**TCDM_01635 Nucleolar GTP-binding protein 1, Trypanosoma cruzi**

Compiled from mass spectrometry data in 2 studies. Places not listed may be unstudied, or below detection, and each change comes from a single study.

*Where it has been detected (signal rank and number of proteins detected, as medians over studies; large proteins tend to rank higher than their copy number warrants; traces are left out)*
* cultured cells [#1500 of 3400 (2 studies, 1300 to 1700)]

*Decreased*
* Trypanosoma cruzi Sylvio X10 metacyclic trypomastigotes purified from culture vs Trypanosoma cruzi Sylvio X10 epimastigotes from axenic culture | metacyclic trypomastigotes vs epimastigotes | 13-fold (n=4)
* Trypanosoma cruzi Sylvio X10 amastigotes purified from infected H9-C2 cardiomyocyte cultures vs Trypanosoma cruzi Sylvio X10 epimastigotes from axenic culture | amastigotes vs epimastigotes | 7.4-fold (n=4)
* Trypanosoma cruzi Sylvio X10 cell culture-derived trypomastigotes from infected H9-C2 cardiomyocyte cultures vs Trypanosoma cruzi Sylvio X10 epimastigotes from axenic culture | cell-derived trypomastigotes vs epimastigotes | 3.4-fold (n=4)